**Ixodes ricinus GAPDH, Glyceraldehyde-3-phosphate dehydrogenase**

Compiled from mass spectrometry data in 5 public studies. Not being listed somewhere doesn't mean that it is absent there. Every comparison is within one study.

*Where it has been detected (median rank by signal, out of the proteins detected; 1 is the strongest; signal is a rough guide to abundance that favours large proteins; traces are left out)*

midgut — no. 40 of 810 (4 studies, 27 to 140)
eggs — no. 56 of 210 (1 study)

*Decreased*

two days of feeding vs unfed — midgut of Ixodes ricinus nymphs — 2.1x (n=3)
5 days of feeding vs unfed — midgut of adult female Ixodes ricinus ticks — 2.3x (n=3)
4 days after detachment vs unfed — midgut of adult female Ixodes ricinus ticks — 2.8x (n=3)
6 days after detachment vs unfed — midgut of adult female Ixodes ricinus ticks — 3.5x (n=3)
11 days after detachment vs unfed — midgut of adult female Ixodes ricinus ticks — 1.9x (n=3)